# Anaphase-promoting complex subunit 4 (Anapc4) in Mus musculus [Q91W96]

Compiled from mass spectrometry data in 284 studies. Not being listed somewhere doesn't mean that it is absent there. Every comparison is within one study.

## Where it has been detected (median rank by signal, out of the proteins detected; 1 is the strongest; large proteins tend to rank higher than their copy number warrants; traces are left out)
- kidney tubules	#690 of 6600 (1 study)
- embryo head	#1300 of 7400 (1 study)
- B16-F10 cells	#1400 of 7400 (1 study)
- embryo	#1200 of 5400 (2 studies, 370 to 2100)
- anterior presomitic mesoderm	#1600 of 7500 (1 study)
- somites	#1600 of 7500 (1 study)
- cardiac outflow tract	#1600 of 6200 (1 study)
- posterior presomitic mesoderm	#1700 of 7400 (1 study)
- Hepa 1-6 cells	#1900 of 7800 (1 study)
- head	#1700 of 5800 (1 study)
- neocortex	#1700 of 5100 (1 study)
- spinal cord neural stem cells	#1800 of 5400 (1 study)
- LLC cells	#1800 of 5500 (1 study)
- podocytes	#2200 of 7400 (1 study)
- spermatogonia	#2000 of 5900 (2 studies, 1800 to 2100)
- Th2 cells	#2200 of 7200 (2 studies, 1600 to 2700)
- MIN6 cells	#2300 of 8300 (1 study)
- glomeruli	#2500 of 9700 (1 study)
- blood myeloid cells	#2000 of 6000 (1 study)
- spermatocytes	#2200 of 7000 (1 study)
- blood progenitor cells	#2500 of 8300 (1 study)
- neuroblastoma tumor	#2500 of 8200 (2 studies, 2100 to 2900)
- CGR8 cells	#2200 of 6000 (1 study)
- forebrain excitatory neurons	#1900 of 4700 (1 study)
- C2C12 cells	#2200 of 6100 (2 studies, 1500 to 2900)
- lung adenocarcinoma cells	#2100 of 5500 (1 study)
- calvarial osteoblasts	#2000 of 4800 (1 study)
- tenocytes	#2200 of 6200 (1 study)
- IMG microglial cells	#2500 of 7700 (2 studies, 2100 to 2900)
- forepaw	#1700 of 3500 (1 study)
- MEF cells	#2100 of 5100 (1 study)
- inhibitory forebrain neurons	#1800 of 3800 (1 study)
- lymph node T cells	#2500 of 7000 (1 study)
- pancreatic epithelial cells	#2200 of 5400 (1 study)
- NIH-3T3 cells	#2300 of 5800 (4 studies, 2200 to 3200)
- pluripotent stem cells	#2500 of 7000 (1 study)
- cortical neurons (Mus musculus with West Nile virus)	#2200 of 4800 (1 study)
- retinal progenitor cells	#2100 of 4700 (1 study)
- ML-1 cells	#2600 of 7000 (1 study)
- cortex	#2500 of 6700 (1 study)
- gastruloids	#2200 of 5000 (1 study)
- primary myoblasts	#2200 of 5000 (2 studies, 1700 to 2700)
- cortical astrocytes	#2500 of 6500 (1 study)
- N9 microglia	#2500 of 6300 (1 study)
- activated B cells	#2800 of 7800 (2 studies, 2300 to 3200)
- B16 cells	#2400 of 5600 (1 study)
- embryonic fibroblasts	#2600 of 6400 (18 studies, middle half 2100 to 3000)
- B cells	#2700 of 6800 (2 studies, 1900 to 3400)
- hippocampal neurons	#2800 of 7300 (2 studies, 2700 to 2900)
- γδT17 cells	#2600 of 6100 (1 study)
- cytotoxic T cells	#2700 of 6600 (5 studies, 2500 to 3300)
- cortical neurons	#2500 of 5500 (5 studies, 2200 to 4000)
- hepatoma cells	#3100 of 8600 (1 study)
- NSC-34 cells	#2700 of 6300 (1 study)
- Hoxb8 progenitor cells	#2400 of 4800 (1 study)
- cortical GFP-negative cells	#2400 of 4700 (1 study)
- thoracic aorta	#3100 of 7900 (1 study)
- pericytes	#2500 of 5000 (1 study)
- embryonic cerebral cortex	#2800 of 6200 (2 studies, 2200 to 3400)
- pre-B cells	#2000 of 3100 (1 study)
- spleen	#3300 of 8100 (7 studies, 2300 to 5100)
- MutuDC cells	#2900 of 6400 (1 study)
- fibroblasts	#2900 of 6400 (2 studies, 2700 to 3200)
- Ba/F3 cells	#2700 of 5300 (2 studies, 2200 to 3200)
- CLU177 cells	#2400 of 4100 (1 study)
- colon epithelial cells	#2900 of 6200 (2 studies, 1600 to 4300)
- bone marrow pro/pre-B cells	#2400 of 4200 (1 study)
- mini-oocytes	#2900 of 6000 (1 study)
- AML12 cells	#2900 of 5800 (2 studies, 2700 to 3100)
- NCU10K cells	#2300 of 3600 (1 study)
- small cell lung cancer cells	#2900 of 5700 (1 study)
- primary neurons	#3600 of 9200 (1 study)
- thymus	#3400 of 7900 (2 studies, 3000 to 3800)
- ovary	#3200 of 6900 (2 studies, 3100 to 3300)
- muscle stem cells	#2900 of 5900 (2 studies, 2800 to 3100)
- embryonic stem cells	#2700 of 5100 (22 studies, middle half 2400 to 3000)
- activated splenocytes	#2700 of 5000 (1 study)
- heart	#2900 of 5800 (2 studies, 2500 to 3400)
- CD8+ T cells	#3200 of 6800 (9 studies, middle half 2700 to 3400)
- lineage-negative bone marrow cells	#2500 of 4000 (1 study)
- T cells	#3200 of 6800 (2 studies, 3100 to 3300)
- pancreatic cancer cells	#3300 of 7100 (1 study)
- bEnd.3 cells	#2900 of 5300 (2 studies, 2800 to 3000)
- AML cells	#3000 of 5600 (1 study)
- cortico-hippocampal neurons	#2500 of 3800 (1 study)
- spleen B cells	#3100 of 5900 (2 studies, 3000 to 3200)
- CD4+ T cells	#3400 of 7100 (7 studies, 2400 to 4400)
- testis	#3600 of 7800 (4 studies, 2600 to 4700)
- hippocampus	#3300 of 6700 (11 studies, middle half 3000 to 3900)
- nucleus accumbens	#3000 of 5400 (1 study)
- pancreatic islets	#3700 of 8400 (3 studies, 2400 to 4300)
- midbrain	#2900 of 5100 (1 study)
- quadriceps muscle	#2600 of 4000 (1 study)
- MH22a cells	#3300 of 6300 (1 study)
- kidney	#3600 of 7500 (4 studies, 2700 to 5700)
- back skin	#2500 of 3600 (1 study)
- astrocytes	#3500 of 6800 (2 studies, 2800 to 4100)
- Neuro-2a cells	#3600 of 7200 (2 studies, 2300 to 4900)
- full-grown oocytes	#2700 of 4200 (1 study)
- E0771 cells	#3300 of 6000 (1 study)
- lung fibroblasts	#3500 of 7100 (1 study)
- brain	#3600 of 7200 (14 studies, middle half 3200 to 4000)
- jejunum	#3700 of 7600 (2 studies)
- mIMCD-3 cells	#2900 of 4700 (1 study)
- intestine	#3800 of 8000 (1 study)
- T-cell blasts	#2700 of 4100 (1 study)
- kidney medullary cells	#2800 of 4200 (1 study)
- striatum	#3600 of 7200 (4 studies, 2800 to 5200)
- naive CD8+ T cells	#2800 of 4300 (1 study)
- lung	#3900 of 7900 (7 studies, 2700 to 4400)
- spinal cord stem cell cultures	#3100 of 4900 (1 study)
- Pfa1 cells	#2800 of 4100 (1 study)
- stomach	#3900 of 7700 (3 studies, 3400 to 4800)
- retina	#3700 of 6700 (4 studies, 3100 to 5200)
- liver endothelial cells	#2900 of 4100 (1 study)
- cerebral cortex	#3700 of 6900 (6 studies, 1400 to 4700)
- kidney glomerulus	#4200 of 8800 (1 study)
- hematopoietic progenitor cells	#3700 of 6600 (1 study)
- microglia	#3700 of 6600 (6 studies, 2500 to 4100)
- forebrain	#3900 of 7600 (1 study)
- skin fibroblasts	#3300 of 5400 (1 study)
- activated CD4+ T cells	#3000 of 4400 (1 study)
- immortalized bone marrow-derived macrophages	#3300 of 5400 (2 studies, 2400 to 4200)
- cerebellum	#3700 of 6600 (3 studies, 3500 to 4300)
- dorsal root ganglion	#4300 of 8800 (2 studies, 4100 to 4600)
- LM3 cells	#3500 of 5800 (1 study)
- bone marrow-derived macrophages	#3800 of 6500 (3 studies, 3600 to 4300)
- round spermatids	#3700 of 6100 (2 studies, 3500 to 3800)
- spinal cord macrophages	#4300 of 8400 (1 study)
- brown adipose tissue	#3800 of 6600 (2 studies, 2400 to 5200)
- BV-2 cells	#4200 of 8100 (1 study)
- cancer-associated fibroblasts	#3500 of 5500 (1 study)
- colon	#4500 of 8800 (3 studies, 3800 to 4500)
- bone marrow	#4200 of 7600 (2 studies, 3800 to 4500)
- subcutaneous white adipose tissue	#4000 of 6900 (2 studies, 3200 to 4800)
- iKras PDAC cells	#3500 of 5100 (1 study)
- glomerulus	#3800 of 6100 (3 studies, 2600 to 4100)
- skeletal muscle	#4300 of 7500 (2 studies, 3300 to 5200)
- intestinal epithelial cells	#4200 of 7300 (1 study)
- pancreatic cancer organoids	#3600 of 5100 (1 study)
- diaphragm	#3900 of 6100 (1 study)
- hypothalamus	#4100 of 6700 (4 studies, 3800 to 4400)
- subcutaneous adipose tissue	#4700 of 8700 (1 study)
- visceral adipose tissue	#4700 of 8700 (1 study)
- thalamus	#4800 of 8800 (1 study)
- preosteoclasts	#3800 of 5600 (1 study)
- gonadal adipose tissue	#4100 of 6400 (1 study)
- sciatic nerve	#4400 of 7100 (2 studies, 4300 to 4500)
- peritoneal macrophages	#4400 of 6800 (1 study)
- distal colon	#4200 of 6000 (1 study)
- ileum	#4200 of 6100 (1 study)
- brain endothelial cells	#4700 of 7200 (1 study)
- small intestine	#4600 of 6900 (1 study)
- liver	#5000 of 7800 (11 studies, middle half 4100 to 5400)
- cultured microglia	#4800 of 7000 (1 study)
- gonadal white adipocytes	#5100 of 7600 (1 study)

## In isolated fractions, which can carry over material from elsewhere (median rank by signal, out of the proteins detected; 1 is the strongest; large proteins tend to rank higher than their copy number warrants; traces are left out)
- C2C12 cells, nucleus	#660 of 5800 (1 study)
- neocortex, 80S ribosomes	#510 of 2200 (1 study)
- embryonic fibroblasts, chromatin gradient fraction 2	#540 of 1900 (1 study)
- C2C12 cells, cytoplasm	#1400 of 6900 (1 study)
- bone marrow, cytoplasm	#1900 of 8000 (1 study)

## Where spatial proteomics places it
- cytoplasm (UniProt gives nucleus)	liver

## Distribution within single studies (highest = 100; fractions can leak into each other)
- microglia 100, BV-2 cells 60, cultured microglia 28
- fractions of 4T1 cells: small extracellular vesicles 100, large extracellular vesicles 42, 2800 g pellet 40, blebbisomes 34, down to motile vesicles 13

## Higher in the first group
- Cmtr1 conditional knockout vs control — naive CD4 T cells from mouse lymph nodes, FACS sorted and activated for 20 h on plate-bound anti-CD3 and anti-CD28 — 1.3x (n=4)
- anti-CD40 + IL-4 (40 h) vs naive — B cells purified from lymph nodes of adult C57BL/6 mice — 1.9x (n=3)
- anti-IgM (40 h) vs naive — B cells purified from lymph nodes of adult C57BL/6 mice — 1.6x (n=3)
- anti-IgM + anti-CD40 (40 h) vs naive — B cells purified from lymph nodes of adult C57BL/6 mice — 1.8x (n=3)
- anti-IgM + anti-CD40 + IL-4 (40 h) vs naive — B cells purified from lymph nodes of adult C57BL/6 mice — 1.8x (n=3)
- anti-IgM + IL-4 (40 h) vs naive — B cells purified from lymph nodes of adult C57BL/6 mice — 1.5x (n=3)
- Ant2 knockout vs wild type — CD8 T cells from spleen of mice — quantified only in Ant2 knockout (n=5)
- CD3/CD28 stimulation for 48 h vs not stimulated, Foxk1 knockout — CD8+ T cells from wild-type mice — 1.7x (n=4)
- DSS colitis day 10 vs healthy — decellularized extracellular matrix of colon from mice — 2.3x (n=5)
- 96 h vs 0 h — mouse embryonic stem cell-derived gastruloids — 1.6x (n=3)
- CCl4 vs olive oil control — liver of male C57BL/6 mice — 1.5x (n=3)
- hepatocyte-specific Atg7 knockout vs control — cytoplasmic fraction of livers from 3-month-old C57BL/6 mice — 3.3x
- Mov10l1 conditional knockout vs littermate control — testes of adult mice — 2.1x (n=5)

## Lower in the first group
- MYCi361 vs untreated, both activated — primary B cells from mouse lymph nodes — 1.6x (n=3)
- 4 weeks vs 1 week of age — brain of C57BL/6J mice — 1.6x (n=9)
- day 4 neutrophils vs day 0 progenitors, control cells — neutrophils differentiated from mouse Hoxb8 cells for 4 days vs mouse Hoxb8 cell-derived progenitors, before differentiation — 2x (n=3)
- differentiated (Wnt inhibition, IWP-2) vs crypt-like (Wnt stimulation, CHIR99021) — mini-gut organoids grown in Matrigel from mouse Lgr5+ intestinal stem cells — 1.5x (n=3)
- 4 weeks vs 1 week of age — kidney of C57BL/6J mice — 2x (n=10)
- Slc33a1 knockout with empty vector vs Slc33a1 cDNA add-back — Slc33a1 knockout KPK mouse lung cancer cells — 1.4x (n=3)
- NPLC0393 vs no NPLC0393, both with CCl4 — liver of male C57BL/6 mice — 1.4x (n=3)
- 4 weeks vs 1 week of age — liver of C57BL/6J mice — 3.1x (n=10)
- IL-4 vs untreated — cultured primary mouse mast cells — 1.6x (n=4)
- osmotic stress (sucrose 450 mosm/L, 24 h) vs control medium, both mock transfected — mouse embryonic fibroblast (MEF) cells — 1.8x (n=5)
- early diplotene vs late pachytene spermatocytes — sorted male germ cells from mouse testis — 1.8x (n=3)

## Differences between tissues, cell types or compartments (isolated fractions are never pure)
- MoVes vs small EVs — extracellular vesicles from mouse 4T1 breast cancer cells — 6.8x lower (n=3)
- MoVes vs large EVs — extracellular vesicles from mouse 4T1 breast cancer cells — 3.7x lower (n=3)
- GFP-positive interneurons vs GFP-negative cells, both sham — Mus musculus — 2.1x lower (n=6)
- dorsal spinal cord vs dorsal root ganglia — Mus musculus — 1.5x lower (n=6)
- nucleus vs cytosol — mouse neural stem cells — 1.9x lower (n=4)
- TIS vs parental cell lysate — Mus musculus T-cell blasts — 3.9x higher (n=3)
- exosomes vs parental cell lysate — Mus musculus T-cell blasts — 2.7x higher (n=3)

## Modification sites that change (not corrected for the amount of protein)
- S777 phosphorylation (Q91W96): BCNU and auranofin (2 h) vs untreated, both stimulated with insulin — 3T3-L1 adipocytes differentiated in culture from fibroblasts — 2.4x lower (n=4)
- S777 phosphorylation (Q91W96): JAK2 V617F vs wild-type JAK2, both untreated — mouse Ba/F3 pro-B cells expressing JAK2 — 1.6x higher (n=4)
- S777 phosphorylation (Q91W96): EPO vs untreated, wild-type JAK2 — mouse Ba/F3 pro-B cells expressing JAK2 — 1.9x lower (n=4)
- S777 phosphorylation (Q91W96): ruxolitinib and EPO vs EPO alone, wild-type JAK2 — mouse Ba/F3 pro-B cells expressing JAK2 — 1.7x higher (n=4)
- S779 phosphorylation (Q91W96): EPO vs untreated, wild-type JAK2 — mouse Ba/F3 pro-B cells expressing JAK2 — 2.1x lower (n=4)
- S779 phosphorylation (Q91W96): ruxolitinib and EPO vs EPO alone, wild-type JAK2 — mouse Ba/F3 pro-B cells expressing JAK2 — 1.7x higher (n=4)
- S779 phosphorylation (Q91W96): 32 °C vs 37 °C, both in 350 mOsm/l medium — quiescent primary lung fibroblasts from mice, grown to confluence in culture — 1.4x lower (n=2)
- T781 phosphorylation (Q91W96): chronic insulin vs untreated, both insulin-stimulated — mouse 3T3-L1 adipocytes differentiated in culture — 2.5x lower (n=4)
- T781 phosphorylation (Q91W96): dexamethasone vs untreated, both unstimulated — mouse 3T3-L1 adipocytes differentiated in culture — 2.1x lower (n=4)
- T781 phosphorylation (Q91W96): TNF vs untreated, both unstimulated — mouse 3T3-L1 adipocytes differentiated in culture — 1.8x lower (n=4)
- T781 phosphorylation (Q91W96): EPO vs untreated, wild-type JAK2 — mouse Ba/F3 pro-B cells expressing JAK2 — 2.3x lower (n=4)
- T781 phosphorylation (Q91W96): 32 °C vs 37 °C, both in 350 mOsm/l medium — quiescent primary lung fibroblasts from mice, grown to confluence in culture — 1.4x lower (n=2)